== Escherichia coli cpxP – Periplasmic protein CpxP ==

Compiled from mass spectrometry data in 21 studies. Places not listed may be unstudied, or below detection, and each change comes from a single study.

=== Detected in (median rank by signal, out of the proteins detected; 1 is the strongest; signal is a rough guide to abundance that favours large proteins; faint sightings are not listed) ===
cultured cells — no. 1000 of 2100 (14 studies, middle half 880 to 1300)
biofilm — no. 1100 of 1800 (1 study)
cultured cells (Escherichia coli with Escherichia phage hildybeyeler) — no. 1500 of 2400 (1 study)

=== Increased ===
editing-deficient IleRS vs wild-type IleRS, both with clpB deletion and valine added [Escherichia coli K-12 cells]: 1.6× (n=4)
editing-deficient IleRS vs wild-type IleRS, both with clpB deletion and norvaline added [Escherichia coli K-12 cells]: 1.8× (n=4)
valine added vs no addition, editing-deficient IleRS with clpB deletion [Escherichia coli K-12 cells]: 1.6× (n=4)
norvaline added vs no addition, editing-deficient IleRS with clpB deletion [Escherichia coli K-12 cells]: 1.7× (n=4); this study has 2 more such comparisons
cystobactamid-resistant mutant vs wild type [Escherichia coli clinical isolate 2 cultured to early stationary phase]: 2.4× (n=4)
strain LY177 vs strain BW25113, both in glucose [Escherichia coli cells grown in M9 minimal medium]: 1.9× (n=3)
tolC ybjP double deletion vs wild type, exponential phase [Escherichia coli BW25113 cells grown in Mueller Hinton broth, exponential phase]: 1.8× (n=3)
tolC ybjP double deletion vs wild type, stationary phase [Escherichia coli BW25113 cells grown in Mueller Hinton broth, stationary phase]: 2.2× (n=3)
Resc4 expression vs natural metC expression [soluble fraction of E. coli delta metC cells grown in minimal medium to stationary phase]: 3.1× (n=3)
tsp deletion vs wild type [Escherichia coli K-12 MG1655 cells in late stationary phase LB culture]: 12× (n=3)

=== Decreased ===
ssrA deletion vs wild type, both with pMW118 vector [Escherichia coli BW25113 cultures carrying the pMW118 vector]: 3.3× (n=3)
fur ryhB double deletion vs wild type, anaerobic growth [uropathogenic Escherichia coli CFT073 cells grown in MOPS glucose minimal medium]: 2.6× (n=3)
aerobic vs anaerobic growth, wild type [uropathogenic Escherichia coli CFT073 cells grown in MOPS glucose minimal medium]: 2.8× (n=3)
fur deletion vs wild type, aerobic growth [Escherichia coli K-12 MG1655 cells grown in MOPS glucose minimal medium]: 1.8× (n=3)
nitroxoline-resistant mutant M7 vs wild type [Escherichia coli ATCC 25922 grown to early stationary phase in Mueller-Hinton broth]: quantified only in wild type (n=4)
evolved K4Me2 vs K4e parental strain, during mevalonate production [engineered formatotrophic Escherichia coli K4 strains carrying the mevalonate pathway plasmid]: 2.6× (n=4)
glucose plus casamino acids vs glucose only, wild type [Escherichia coli BW25113 cells grown in M9 minimal medium]: 2.1× (n=3)
glucose plus casamino acids vs glucose only, strain LY177 [Escherichia coli cells grown in M9 minimal medium]: 2.4× (n=3)